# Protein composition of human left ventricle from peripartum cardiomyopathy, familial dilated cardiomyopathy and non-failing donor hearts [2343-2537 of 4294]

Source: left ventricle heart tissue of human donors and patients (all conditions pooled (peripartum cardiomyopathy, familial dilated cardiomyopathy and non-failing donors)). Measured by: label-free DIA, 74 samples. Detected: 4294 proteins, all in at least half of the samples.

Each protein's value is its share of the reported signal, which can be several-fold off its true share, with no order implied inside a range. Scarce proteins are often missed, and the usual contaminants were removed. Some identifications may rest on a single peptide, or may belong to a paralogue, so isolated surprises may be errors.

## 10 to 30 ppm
gene name	description
ABI1	Abl interactor 1
ACOX2	Peroxisomal acyl-coenzyme A oxidase 2
ACSL3	Fatty acid CoA ligase Acsl3
ARCN1	Coatomer subunit delta
ARL2	ADP-ribosylation factor-like protein 2
ARL8B	ADP-ribosylation factor-like protein 8B
ARSB	Arylsulfatase B
ATXN10	Ataxin-10
BCL2L1	Bcl-2-like protein 1
BOLA3	BolA-like protein 3
C6	Complement component C6
C6orf136	Uncharacterized protein C6orf136
CARMIL1	F-actin-uncapping protein LRRC16A
CD163	Scavenger receptor cysteine-rich type 1 protein M130
CFD	Complement factor D
CILP	Cartilage intermediate layer protein 1
COL6A6	Collagen alpha-6(VI) chain
CORO1A	Coronin-1A
CPNE1	Copine-1
CSDE1	Cold shock domain-containing protein E1
CTBP2/CTBP1	C-terminal-binding protein 2
CUL4A	Cullin-4A
DCTN4	Dynactin subunit 4
DDX6	Probable ATP-dependent RNA helicase DDX6
DNAJB2	DnaJ homolog subfamily B member 2
DNAJC8	DnaJ homolog subfamily C member 8
DYNC1I1	Cytoplasmic dynein 1 intermediate chain 1
EARS2	Nondiscriminating glutamyl-tRNA synthetase EARS2, mitochondrial
ECPAS	Proteasome adapter and scaffold protein ECM29
EIF2B3	Translation initiation factor eIF2B subunit gamma
EIF5B	Eukaryotic translation initiation factor 5B
EIF6	Eukaryotic translation initiation factor 6
ENY2	Transcription and mRNA export factor ENY2
EPM2A	Laforin
EPN1	Epsin-1
EPN3/EPN1	Epsin-3
EPS15	Epidermal growth factor receptor substrate 15
ERLIN1/ERLIN2	Erlin-1
ERO1A	ERO1-like protein alpha
ETF1	Eukaryotic peptide chain release factor subunit 1
EXOC7	Exocyst complex component 7
FAM177A1	Protein FAM177A1
FAM98A	Protein FAM98A
FKBP4	Peptidyl-prolyl cis-trans isomerase FKBP4
FN3KRP	Ketosamine-3-kinase
GGCT	Gamma-glutamylcyclotransferase
GNA14/GNA11/GNAQ	Guanine nucleotide-binding protein subunit alpha-14
GNPDA2	Glucosamine-6-phosphate deaminase 2
GNS	N-acetylglucosamine-6-sulfatase
GOPC	Golgi-associated PDZ and coiled-coil motif-containing protein
GOSR2	Golgi SNAP receptor complex member 2
GTF2I	General transcription factor II-I
HDGFL3	Hepatoma-derived growth factor-related protein 3
HDLBP	Vigilin
HGS	Hepatocyte growth factor-regulated tyrosine kinase substrate
IFT27	Intraflagellar transport protein 27 homolog
IGHV2-70D	Immunoglobulin heavy variable 2-70D
IGHV5-51	Immunoglobulin heavy variable 5-51
IGLV2-8	Immunoglobulin lambda variable 2-8
IRGQ	Immunity-related GTPase family Q protein
KYAT1	Kynurenine--oxoglutarate transaminase 1
LARS1	Leucine--tRNA ligase, cytoplasmic
LBH	Protein LBH
LMAN2L	VIP36-like protein
LRRFIP1	Leucine-rich repeat flightless-interacting protein 1
LSM1	U6 snRNA-associated Sm-like protein LSm1
LYRM1	LYR motif-containing protein 1
MAP7D1	MAP7 domain-containing protein 1
MBNL1	Muscleblind-like protein 1
MFAP2	Microfibrillar-associated protein 2
MRC2	C-type mannose receptor 2
MRPL19	Large ribosomal subunit protein bL19m
MRPL41	Large ribosomal subunit protein mL41
MRPL45	Large ribosomal subunit protein mL45
MRPS24	Small ribosomal subunit protein uS3m
MRPS6	Small ribosomal subunit protein bS6m
MTFP1	Mitochondrial fission process protein 1
MYADM	Myeloid-associated differentiation marker
NIBAN2	Protein Niban 2
NUDT9	ADP-ribose pyrophosphatase, mitochondrial
PAK3/PAK2	Serine/threonine-protein kinase PAK 3
PAM	Peptidyl-glycine alpha-amidating monooxygenase
PBDC1	Protein PBDC1
PCOLCE	Procollagen C-endopeptidase enhancer 1
PDCD10	Programmed cell death protein 10
PDCL3	Phosducin-like protein 3
PDGFD	Platelet-derived growth factor D
PDK4	[Pyruvate dehydrogenase (acetyl-transferring)] kinase isozyme 4, mitochondrial
PGM3	Phosphoacetylglucosamine mutase
PIP4K2B	Phosphatidylinositol 5-phosphate 4-kinase type-2 beta
PLD3	5'-3' exonuclease PLD3
PLPP3	Phospholipid phosphatase 3
PML	Protein PML
PPM1K	Protein phosphatase Mn(2+)-dependent 1K
PPP2R1B	Serine/threonine-protein phosphatase 2A 65 kDa regulatory subunit A beta isoform
PPP2R5D	Serine/threonine-protein phosphatase 2A 56 kDa regulatory subunit delta isoform
PREB	Guanine nucleotide-exchange factor SEC12
PRKAA1	5'-AMP-activated protein kinase catalytic subunit alpha-1
PRKDC	DNA-dependent protein kinase catalytic subunit
PRKRA	Interferon-inducible double-stranded RNA-dependent protein kinase activator A
PRNP	Major prion protein
PRTN3	Myeloblastin
PSMD5	26S proteasome non-ATPase regulatory subunit 5
PTMA	Prothymosin alpha
RAB5C	Ras-related protein Rab-5C
RALY	RNA-binding protein Raly
RIC8A	Chaperone Ric-8A
RNPS1	RNA-binding protein with serine-rich domain 1
SAFB	Scaffold attachment factor B1
SEC23A	Protein transport protein Sec23A
SEPTIN8	Septin-8
SERPINB9	Serpin B9
SF3A3	Splicing factor 3A subunit 3
SF3B3	Splicing factor 3B subunit 3
SLC30A9	Proton-coupled zinc antiporter SLC30A9, mitochondrial
SMAP	Small acidic protein
SNF8	Vacuolar-sorting protein SNF8
SNRPA1	U2 small nuclear ribonucleoprotein A'
SNX27	Sorting nexin-27
SORBS3	Vinexin
SPEG	Striated muscle preferentially expressed protein kinase
SPTA1	Spectrin alpha chain, erythrocytic 1
SRSF10	Serine/arginine-rich splicing factor 10
STAT3	Signal transducer and activator of transcription 3
STT3B	Dolichyl-diphosphooligosaccharide--protein glycosyltransferase subunit STT3B
TARDBP	TAR DNA-binding protein 43
TGFB1I1	Transforming growth factor beta-1-induced transcript 1 protein
THOP1	Thimet oligopeptidase
TKFC	Triokinase/FMN cyclase
TMT1A	Thiol S-methyltransferase TMT1A
TMX3	Protein disulfide-isomerase TMX3
TNC	Tenascin
UBE3A	Ubiquitin-protein ligase E3A
UBXN6	UBX domain-containing protein 6
UNG	Uracil-DNA glycosylase
UQCC4	Ubiquinol-cytochrome c reductase complex assembly factor 4
USP13	Ubiquitin carboxyl-terminal hydrolase 13
USP7	Ubiquitin carboxyl-terminal hydrolase 7
VAMP3	Vesicle-associated membrane protein 3
WDR37	WD repeat-containing protein 37
YKT6	Synaptobrevin homolog YKT6

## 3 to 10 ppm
gene	name
ACBD5	Acyl-CoA-binding domain-containing protein 5
AIP	AH receptor-interacting protein
ALDH1L1	Cytosolic 10-formyltetrahydrofolate dehydrogenase
AP2S1	AP-2 complex subunit sigma
ARFGEF1	Brefeldin A-inhibited guanine nucleotide-exchange protein 1
ARPC1A	Actin-related protein 2/3 complex subunit 1A
C1QB	Complement C1q subcomponent subunit B
C1S	Complement C1s subcomponent
CCDC50	Coiled-coil domain-containing protein 50
CDK11B/CDK11A	Cyclin-dependent kinase 11B
COMMD10	COMM domain-containing protein 10
CRP	C-reactive protein
CTSC	Dipeptidyl peptidase 1
DAZAP1	DAZ-associated protein 1
DCPS	m7GpppX diphosphatase
EGFR	Epidermal growth factor receptor
EIF3D	Eukaryotic translation initiation factor 3 subunit D
EMC1	ER membrane protein complex subunit 1
FAM210A	Protein FAM210A
FAM3C	Protein FAM3C
FASN	Fatty acid synthase
FLII	Protein flightless-1 homolog
FXR1	RNA-binding protein FXR1
GALM	Galactose mutarotase
GUCY1B1	Guanylate cyclase soluble subunit beta-1
HYPK	Huntingtin-interacting protein K
MACF1	Microtubule-actin cross-linking factor 1, isoforms 1/2/3/4/5
MAP2K4	Dual specificity mitogen-activated protein kinase kinase 4
NDUFAF1	Complex I intermediate-associated protein 30, mitochondrial
NHERF1	Na(+)/H(+) exchange regulatory cofactor NHE-RF1
NT5C3A	Cytosolic 5'-nucleotidase 3A
NT5DC1	5'-nucleotidase domain-containing protein 1
NUDT3	Diphosphoinositol polyphosphate phosphohydrolase 1
NUDT6	Nucleoside diphosphate-linked moiety X motif 6
PCDH1	Protocadherin-1
PDK3	[Pyruvate dehydrogenase (acetyl-transferring)] kinase isozyme 3, mitochondrial
PEX14	Peroxisomal membrane protein PEX14
PPP1CA	Serine/threonine-protein phosphatase PP1-alpha catalytic subunit
PRKAG2	5'-AMP-activated protein kinase subunit gamma-2
PVR	Poliovirus receptor
RAB4A	Ras-related protein Rab-4A
RAP2C	Ras-related protein Rap-2c
RNF25	E3 ubiquitin-protein ligase RNF25
RPE	Ribulose-phosphate 3-epimerase
SEC13	Protein SEC13 homolog
SH3GLB2	Endophilin-B2
SMYD2	N-lysine methyltransferase SMYD2
SNAP91/PICALM	Clathrin coat assembly protein AP180
SNX6	Sorting nexin-6
STXBP3	Syntaxin-binding protein 3
TM7SF2	Delta(14)-sterol reductase TM7SF2
TRA2B	Transformer-2 protein homolog beta
TUBG1	Tubulin gamma-1 chain
VAMP5	Vesicle-associated membrane protein 5